== Homo sapiens XG, Glycoprotein Xg ==

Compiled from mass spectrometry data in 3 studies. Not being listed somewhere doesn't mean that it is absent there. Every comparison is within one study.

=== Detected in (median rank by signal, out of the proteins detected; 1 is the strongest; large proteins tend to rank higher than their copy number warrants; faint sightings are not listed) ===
blood  #1700 of 3400 (1 study)

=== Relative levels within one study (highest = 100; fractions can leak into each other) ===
HCC1937 cells 100, MDA-MB-453 cells 27, MDA-MB-468 cells 27, HCC1599 cells 26, down to HCC2157 cells 23

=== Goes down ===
10 µM TBBPS vs DMSO (4 days), in in vitro differentiated human SGBS adipocytes: quantified only in DMSO 4 days (n=4)
rosiglitazone vs DMSO (8 days), in in vitro differentiated human SGBS adipocytes: 5.4x (n=3)